Aedes aegypti Uncharacterized protein (5578276) [Q17F70]

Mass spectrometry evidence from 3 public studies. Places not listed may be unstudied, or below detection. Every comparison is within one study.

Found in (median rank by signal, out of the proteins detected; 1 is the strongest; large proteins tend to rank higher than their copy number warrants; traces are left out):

embryo (Aedes aegypti with Wolbachia pipientis): rank 520 of 1000 (1 study)
testis (Aedes aegypti with Wolbachia pipientis): rank 880 of 2400 (1 study)
Aag-2 cells (Aedes aegypti with Chikungunya virus): rank 680 of 1300 (1 study)
Aag-2 cells: rank 730 of 1400 (1 study)
midgut: rank 1300 of 2900 (1 study)